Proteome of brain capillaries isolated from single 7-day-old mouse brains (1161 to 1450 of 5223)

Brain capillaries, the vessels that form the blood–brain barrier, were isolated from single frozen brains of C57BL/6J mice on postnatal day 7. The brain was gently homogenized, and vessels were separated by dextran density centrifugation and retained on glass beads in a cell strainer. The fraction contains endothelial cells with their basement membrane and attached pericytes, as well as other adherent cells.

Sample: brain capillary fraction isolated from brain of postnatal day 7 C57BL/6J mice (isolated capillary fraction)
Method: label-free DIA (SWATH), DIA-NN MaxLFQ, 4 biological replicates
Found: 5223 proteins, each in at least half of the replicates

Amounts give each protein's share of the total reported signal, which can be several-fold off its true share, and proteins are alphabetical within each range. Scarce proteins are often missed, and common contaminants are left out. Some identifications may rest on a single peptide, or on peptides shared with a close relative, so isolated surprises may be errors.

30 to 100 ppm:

| gene | name |
| --- | --- |
| Aaas | Aladin |
| Abca1 | Phospholipid-transporting ATPase ABCA1 |
| Abca9 | ATP-binding cassette sub-family A member 9 |
| Abcc9 | ATP-binding cassette sub-family C member 9 |
| Abcd3 | ATP-binding cassette sub-family D member 3 |
| Abhd16a | Phosphatidylserine lipase ABHD16A |
| Abhd6 | Monoacylglycerol lipase ABHD6 |
| Abi2 | Abl interactor 2 |
| Acox1 | Peroxisomal acyl-coenzyme A oxidase 1 |
| Acp2 | Lysosomal acid phosphatase |
| Acsl5 | Long-chain-fatty-acid--CoA ligase 5 |
| Actl6b/Actl6a | Actin-like protein 6B |
| Actn1 | Alpha-actinin-1 |
| Add1 | Alpha-adducin |
| Afdn | Afadin |
| Afg3l2 | Mitochondrial inner membrane m-AAA protease component AFG3L2 |
| Agap3 | Arf-GAP with GTPase, ANK repeat and PH domain-containing protein 3 |
| Agpat4 | 1-acyl-sn-glycerol-3-phosphate acyltransferase delta |
| Ahcyl2/Ahcyl1 | Putative adenosylhomocysteinase 3 |
| Ahsa2 | Activator of 90 kDa heat shock protein ATPase homolog 2 |
| Alg2 | Alpha-1,3/1,6-mannosyltransferase ALG2 |
| Ano6 | Anoctamin-6 |
| Anp32a/Anp32b | Acidic leucine-rich nuclear phosphoprotein 32 family member A |
| Ap1g1 | AP-1 complex subunit gamma-1 |
| Aplnr | Apelin receptor |
| App | Amyloid-beta precursor protein |
| Aqp4 | Aquaporin-4 |
| Arhgdia | Rho GDP-dissociation inhibitor 1 |
| Arhgef2 | Rho guanine nucleotide exchange factor 2 |
| Arl6ip1 | ADP-ribosylation factor-like protein 6-interacting protein 1 |
| Armc10 | Armadillo repeat-containing protein 10 |
| Arpc1a | Actin-related protein 2/3 complex subunit 1A |
| Arpc1b | Actin-related protein 2/3 complex subunit 1B |
| Arxes1/Arxes2 | Adipocyte-related X-chromosome expressed sequence 1 |
| Atf1/Creb1 | Cyclic AMP-dependent transcription factor ATF-1 |
| Atp13a1 | Endoplasmic reticulum transmembrane helix translocase |
| Atp2a1 | Sarcoplasmic/endoplasmic reticulum calcium ATPase 1 |
| Bcap31 | B-cell receptor-associated protein 31 |
| Brd3/Brd4 | Bromodomain-containing protein 3 |
| Bri3bp | BRI3-binding protein |
| Bzw1 | eIF5-mimic protein 2 |
| Cand1 | Cullin-associated NEDD8-dissociated protein 1 |
| Cavin2 | Caveolae-associated protein 2 |
| Ccar2 | Cell cycle and apoptosis regulator protein 2 |
| Cd40 | Tumor necrosis factor receptor superfamily member 5 |
| Cd93 | Complement component C1q receptor |
| Cd99 | CD99 antigen |
| Cers2 | Ceramide synthase 2 |
| Cgnl1 | Cingulin-like protein 1 |
| Chchd2 | Coiled-coil-helix-coiled-coil-helix domain-containing protein 2 |
| Chmp1a | Charged multivesicular body protein 1a |
| Cnpy2 | Protein canopy homolog 2 |
| Cntn1 | Contactin-1 |
| Col5a2 | Collagen alpha-2(V) chain |
| Copb1 | Coatomer subunit beta |
| Copb2 | Coatomer subunit beta' |
| Creld1 | Protein disulfide isomerase Creld1 |
| Csnk2a2 | Casein kinase II subunit alpha' |
| Cxadr | Coxsackievirus and adenovirus receptor homolog |
| Cyfip1 | Cytoplasmic FMR1-interacting protein 1 |
| Cyp2d22 | Cytochrome P450 |
| Cyp51a1 | Lanosterol 14-alpha demethylase |
| Dars1 | Aspartate--tRNA ligase, cytoplasmic |
| Dctn2 | Dynactin subunit 2 |
| Ddx1 | ATP-dependent RNA helicase DDX1 |
| Degs1 | Sphingolipid delta(4)-desaturase DES1 |
| Dguok | Deoxyguanosine kinase, mitochondrial |
| Dhrs4 | Dehydrogenase/reductase SDR family member 4 |
| Dkc1 | H/ACA ribonucleoprotein complex subunit DKC1 |
| Dnajc10 | DnaJ homolog subfamily C member 10 |
| Dnm1l | Dynamin-1-like protein |
| Dnm2 | Dynamin-2 |
| Dnm3 | Dynamin-3 |
| Dpm3 | Dolichol-phosphate mannosyltransferase subunit 3 |
| Dpy30 | Protein dpy-30 homolog |
| Dync1i2 | Cytoplasmic dynein 1 intermediate chain 2 |
| Ehd2 | EH domain-containing protein 2 |
| Ei24 | Etoposide-induced protein 2.4 |
| Eif2s3x | Eukaryotic translation initiation factor 2 subunit 3, X-linked |
| Eif3e | Eukaryotic translation initiation factor 3 subunit E |
| Eif3f | Eukaryotic translation initiation factor 3 subunit F |
| Eif3g | Eukaryotic translation initiation factor 3 subunit G |
| Eif3i | Eukaryotic translation initiation factor 3 subunit I |
| Eif3l | Eukaryotic translation initiation factor 3 subunit L |
| Eif3m | Eukaryotic translation initiation factor 3 subunit M |
| Eif6 | Eukaryotic translation initiation factor 6 |
| Eprs1 | Bifunctional glutamate/proline--tRNA ligase |
| Erg28 | Ergosterol biosynthetic protein 28 homolog |
| F11r | Junctional adhesion molecule A |
| Fabp3 | Fatty acid-binding protein, heart |
| Fam210b | Protein FAM210B, mitochondrial |
| Far2 | Fatty acyl-CoA reductase 2 |
| Fkbp1a | Peptidyl-prolyl cis-trans isomerase FKBP1A |
| Fundc2 | FUN14 domain-containing protein 2 |
| G3bp2/G3bp1 | Ras GTPase-activating protein-binding protein 2 |
| Gar1 | H/ACA ribonucleoprotein complex subunit 1 |
| Gba1 | Lysosomal acid glucosylceramidase |
| Get1 | Guided entry of tail-anchored proteins factor 1 |
| Ggt5 | Glutathione hydrolase 5 proenzyme |
| Gimap1 | GTPase IMAP family member 1 |
| Gipc1 | PDZ domain-containing protein GIPC1 |
| Gja1 | Gap junction alpha-1 protein |
| Gls | Glutaminase kidney isoform, mitochondrial |
| Glul | Glutamine synthetase |
| Gm2a | Ganglioside GM2 activator |
| Gnas | Guanine nucleotide-binding protein G(s) subunit alpha isoforms XLas |
| Gnaz/Gna11/Gnaq/… | Guanine nucleotide-binding protein G(z) subunit alpha |
| Gng3 | Guanine nucleotide-binding protein G(I)/G(S)/G(O) subunit gamma-3 |
| Golt1b | Vesicle transport protein GOT1B |
| Gpsm1 | G-protein-signaling modulator 1 |
| Gpsm2 | G-protein-signaling modulator 2 |
| Gpx4 | Phospholipid hydroperoxide glutathione peroxidase GPX4 |
| Gsk3b | Glycogen synthase kinase-3 beta |
| Gtf2i | General transcription factor II-I |
| Gusb | Beta-glucuronidase |
| Hdgf/Hdgfl2/Psip1/… | Hepatoma-derived growth factor |
| Hexb | Beta-hexosaminidase subunit beta |
| Hint2 | Adenosine 5'-monophosphoramidase HINT2 |
| Hmgb2/Hmgb1 | High mobility group protein B2 |
| Hmox2 | Heme oxygenase 2 |
| Hpca/Ncald | Neuron-specific calcium-binding protein hippocalcin |
| Hsd17b8 | (3R)-3-hydroxyacyl-CoA dehydrogenase |
| Hsdl1 | Inactive hydroxysteroid dehydrogenase-like protein 1 |
| Hsdl2 | Hydroxysteroid dehydrogenase-like protein 2 |
| Igf1r | Insulin-like growth factor 1 receptor |
| Igsf10 | Immunoglobulin superfamily member 10 |
| Iqgap1 | Ras GTPase-activating-like protein IQGAP1 |
| Irgm1 | Immunity-related GTPase family M protein 1 |
| Isoc2a | Isochorismatase domain-containing protein 2A |
| Ist1 | IST1 homolog |
| Itga3 | Integrin alpha-3 |
| Itpr3 | Inositol 1,4,5-trisphosphate-gated calcium channel ITPR3 |
| Jagn1 | Protein jagunal homolog 1 |
| Kdr | Vascular endothelial growth factor receptor 2 |
| Khdrbs3 | KH domain-containing, RNA-binding, signal transduction-associated protein 3 |
| Khsrp | Far upstream element-binding protein 2 |
| Lamtor5 | Ragulator complex protein LAMTOR5 |
| Lclat1 | Lysocardiolipin acyltransferase 1 |
| Letm1 | Mitochondrial proton/calcium exchanger protein |
| Lin7c | Protein lin-7 homolog C |
| Lonp1 | Lon protease homolog, mitochondrial |
| Lsm2 | U6 snRNA-associated Sm-like protein LSm2 |
| Lsm6 | U6 snRNA-associated Sm-like protein LSm6 |
| Luc7l2/Luc7l | Putative RNA-binding protein Luc7-like 2 |
| Luc7l3 | Luc7-like protein 3 |
| Lum | Lumican |
| Lxn | Latexin |
| Ly6e | Lymphocyte antigen 6E |
| Macf1 | Microtubule-actin cross-linking factor 1, isoforms 1/2/3/4 |
| Man2b1 | Lysosomal alpha-mannosidase |
| Marcksl1 | MARCKS-related protein |
| Me3/Me2 | NADP-dependent malic enzyme, mitochondrial |
| Mecr | Enoyl-[acyl-carrier-protein] reductase, mitochondrial |
| Mesd | LRP chaperone MESD |
| Mmrn2 | Multimerin-2 |
| Mrc2 | C-type mannose receptor 2 |
| Mrpl24 | Large ribosomal subunit protein uL24m |
| mt-Nd3 | NADH-ubiquinone oxidoreductase chain 3 |
| Mta1/Mta3/Mta2 | Metastasis-associated protein MTA1 |
| Mthfd1l | Monofunctional C1-tetrahydrofolate synthase, mitochondrial |
| Mtx2 | Metaxin-2 |
| Myo3b | Myosin-IIIb |
| Myo6 | Unconventional myosin-VI |
| Myof | Myoferlin |
| Naca | Nascent polypeptide-associated complex subunit alpha, muscle-specific form |
| Nap1l1 | Nucleosome assembly protein 1-like 1 |
| Napg | Gamma-soluble NSF attachment protein |
| Nceh1 | Neutral cholesterol ester hydrolase 1 |
| Ncoa5 | Nuclear receptor coactivator 5 |
| Ndufb8 | NADH dehydrogenase [ubiquinone] 1 beta subcomplex subunit 8, mitochondrial |
| Ndufb9 | NADH dehydrogenase [ubiquinone] 1 beta subcomplex subunit 9 |
| Nhp2 | H/ACA ribonucleoprotein complex subunit 2 |
| Nipsnap1 | Protein NipSnap homolog 1 |
| Nme2 | Nucleoside diphosphate kinase B |
| Nrf1 | Nuclear respiratory factor 1 |
| Nucks1 | Nuclear ubiquitous casein and cyclin-dependent kinase substrate 1 |
| Numa1 | Nuclear mitotic apparatus protein 1 |
| Nup155 | Nuclear pore complex protein Nup155 |
| Ocln | Occludin |
| Pa2g4 | Proliferation-associated protein 2G4 |
| Pcp4 | Calmodulin regulator protein PCP4 |
| Pcyox1l | Prenylcysteine oxidase 1-like |
| Pdlim7 | PDZ and LIM domain protein 7 |
| Pgam1 | Phosphoglycerate mutase 1 |
| Pigt | GPI-anchor transamidase component PIGT |
| Plrg1 | Pleiotropic regulator 1 |
| Plscr3 | Phospholipid scramblase 3 |
| Poldip2 | Polymerase delta-interacting protein 2 |
| Ppig | Peptidyl-prolyl cis-trans isomerase G |
| Ppp3ca | Protein phosphatase 3 catalytic subunit alpha |
| Praf2 | PRA1 family protein 2 |
| Preb | Guanine nucleotide-exchange factor SEC12 |
| Prkaca/Prkacb | cAMP-dependent protein kinase catalytic subunit alpha |
| Prmt1 | Protein arginine N-methyltransferase 1 |
| Prpf3 | U4/U6 small nuclear ribonucleoprotein Prp3 |
| Prps2 | Ribose-phosphate pyrophosphokinase 2 |
| Psma2 | Proteasome subunit alpha type-2 |
| Psma6 | Proteasome subunit alpha type-6 |
| Psma7 | Proteasome subunit alpha type-7 |
| Psmb1 | Proteasome subunit beta type-1 |
| Psmb6 | Proteasome subunit beta type-6 |
| Psmc2 | 26S proteasome regulatory subunit 7 |
| Ptdss2 | Phosphatidylserine synthase 2 |
| Ptms | Parathymosin |
| Pygb/Pygm | Glycogen phosphorylase, brain form |
| Q3UE31 | Uncharacterized protein KIAA0930 homolog |
| Rab35 | Ras-related protein Rab-35 |
| Rab5a | Ras-related protein Rab-5A |
| Rad23a/Rad23b | UV excision repair protein RAD23 homolog A |
| Rad23b | UV excision repair protein RAD23 homolog B |
| Rala/Ralb | Ras-related protein Ral-A |
| Rdh11 | Retinol dehydrogenase 11 |
| Rer1 | Protein RER1 |
| Retreg3 | Reticulophagy regulator 3 |
| Rhot1 | Mitochondrial Rho GTPase 1 |
| Rpl22l1 | Ribosomal protein eL22-like 1 |
| Rps15 | Small ribosomal subunit protein uS19 |
| Rraga | Ras-related GTP-binding protein A |
| Rsu1 | Ras suppressor protein 1 |
| S100a13 | Protein S100-A13 |
| Scamp3 | Secretory carrier-associated membrane protein 3 |
| Sdhd | Succinate dehydrogenase [ubiquinone] cytochrome b small subunit, mitochondrial |
| Sec22b | Vesicle-trafficking protein SEC22b |
| Sec23a | Protein transport protein Sec23A |
| Selenop | Selenoprotein P |
| Selenot | Thioredoxin reductase-like selenoprotein T |
| Senp8 | Sentrin-specific protease 8 |
| Serpinc1 | Antithrombin-III |
| Set | Protein SET |
| Sh3gl2 | Endophilin-A1 |
| Sidt2 | SID1 transmembrane family member 2 |
| Sipa1 | Signal-induced proliferation-associated protein 1 |
| Skp1 | S-phase kinase-associated protein 1 |
| Slc1a5 | Neutral amino acid transporter B(0) |
| Slc22a6 | Solute carrier family 22 member 6 |
| Slc22a8 | Organic anion transporter 3 |
| Slc27a4 | Long-chain fatty acid transport protein 4 |
| Slc30a1 | Proton-coupled zinc antiporter SLC30A1 |
| Slc35b1 | Solute carrier family 35 member B1 |
| Slc44a1 | Choline transporter-like protein 1 |
| Slc7a8 | Large neutral amino acids transporter small subunit 2 |
| Smarcd1/Smarcd3 | SWI/SNF-related matrix-associated actin-dependent regulator of chromatin subfamily D member 1 |
| Smarce1 | SWI/SNF-related matrix-associated actin-dependent regulator of chromatin subfamily E member 1 |
| Smc1a | Structural maintenance of chromosomes protein 1A |
| Sntb2 | Beta-2-syntrophin |
| Sorbs1 | Sorbin and SH3 domain-containing protein 1 |
| Spcs1 | Signal peptidase complex subunit 1 |
| Spock2 | Testican-2 |
| Sptlc2 | Serine palmitoyltransferase 2 |
| Sqor | Sulfide:quinone oxidoreductase, mitochondrial |
| Src/Hck/Lyn/… | Proto-oncogene tyrosine-protein kinase Src |
| Srpra | Signal recognition particle receptor subunit alpha |
| Ssb | Lupus La protein homolog |
| Syn1 | Synapsin-1 |
| Syngap1/Dab2ip | Ras/Rap GTPase-activating protein SynGAP |
| Syp | Synaptophysin |
| Tagln3 | Transgelin-3 |
| Tax1bp3 | Tax1-binding protein 3 |
| Tenm3 | Teneurin-3 |
| Tgfb3 | Transforming growth factor beta-3 proprotein |
| Tgfbi | Transforming growth factor-beta-induced protein ig-h3 |
| Tgoln1 | Trans-Golgi network integral membrane protein 1 |
| Timm13 | Mitochondrial import inner membrane translocase subunit Tim13 |
| Timm44 | Mitochondrial import inner membrane translocase subunit TIM44 |
| Timm8a1 | Mitochondrial import inner membrane translocase subunit Tim8 A |
| Tmed2 | Transmembrane emp24 domain-containing protein 2 |
| Tmem256 | Transmembrane protein 256 |
| Tomm20 | Mitochondrial import receptor subunit TOM20 homolog |
| Tomm40 | Mitochondrial import receptor subunit TOM40 homolog |
| Tra2a | Transformer-2 protein homolog alpha |
| Trap1 | Heat shock protein 75 kDa, mitochondrial |
| Trp53i11 | Tumor protein p53-inducible protein 11 |
| Tspan6 | Tetraspanin-6 |
| Tubb3 | Tubulin beta-3 chain |
| Tusc3 | Dolichyl-diphosphooligosaccharide--protein glycosyltransferase subunit TUSC3 |
| U2surp | U2 snRNP-associated SURP motif-containing protein |
| Uba1 | Ubiquitin-like modifier-activating enzyme 1 |
| Ubr4 | E3 ubiquitin-protein ligase UBR4 |
| Usp9x | Ubiquitin carboxyl-terminal hydrolase 9X |
| Utrn | Utrophin |
| Vapb/Vapa | Vesicle-associated membrane protein-associated protein B |
| Vcl | Vinculin |
| Vps29 | Vacuolar protein sorting-associated protein 29 |
| Vps35 | Vacuolar protein sorting-associated protein 35 |
| Wls | Protein wntless homolog |
| Ybx1 | Y-box-binding protein 1 |
| Ywhah | 14-3-3 protein eta |
| Znf22 | Zinc finger protein 22 |
| Znf326 | DBIRD complex subunit ZNF326 |
| Zranb2 | Zinc finger Ran-binding domain-containing protein 2 |